# Sus scrofa MB, Myoglobin

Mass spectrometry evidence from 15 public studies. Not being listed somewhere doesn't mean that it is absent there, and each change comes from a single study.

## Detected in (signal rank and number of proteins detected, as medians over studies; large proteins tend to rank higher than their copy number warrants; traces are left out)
heart left ventricle: #8 of 2400 (2 studies, 8 to 9)
heart: #22 of 1700 (3 studies, 8 to 27)
heart: #23 of 1400 (1 study)
vocal fold: #27 of 1600 (1 study)
skeletal muscle: #38 of 1800 (4 studies, 25 to 43)
skeletal muscle: #27 of 780 (1 study)
triceps brachii muscle: #44 of 950 (1 study)
biceps femoris muscle: #51 of 910 (1 study)
fermented sausage (Sus scrofa with Lactococcus lactis): #110 of 1900 (1 study)
skeletal muscle (upper arm): #120 of 1600 (1 study)
skeletal muscle (thigh): #120 of 1700 (1 study)
blood plasma: #220 of 1000 (1 study)
cerebrospinal fluid: #270 of 740 (1 study)
breast: #510 of 2200 (1 study)
artery: #970 of 2100 (1 study)
lung: #2600 of 6100 (1 study)

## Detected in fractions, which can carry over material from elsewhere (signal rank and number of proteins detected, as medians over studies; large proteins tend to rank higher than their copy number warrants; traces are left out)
meat exudate, peptides below 10 kDa: #7 of 99 (1 study)
artery, decellularized extracellular matrix: #110 of 2400 (1 study)

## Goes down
storage at -2 C for 25 days vs fresh, in exudate from pork longissimus lumborum muscle, peptides below 10 kDa: 4.8× (n=3)
storage at 4 C for 15 days vs fresh, in exudate from pork longissimus lumborum muscle, peptides below 10 kDa: 13× (n=3)
storage at 10 C for 72 hours vs fresh, in exudate from pork longissimus lumborum muscle, peptides below 10 kDa: 2.8× (n=3)
DMD exon 52 deletion vs wild type, younger than 1 week, in skeletal muscle of domestic pigs: 3.3× (n=4)
Duchenne muscular dystrophy model (DMD exon 52 deletion) vs wild type, in skeletal muscle (tibialis cranialis) of 3.5-month-old pigs: 2.3× (n=3)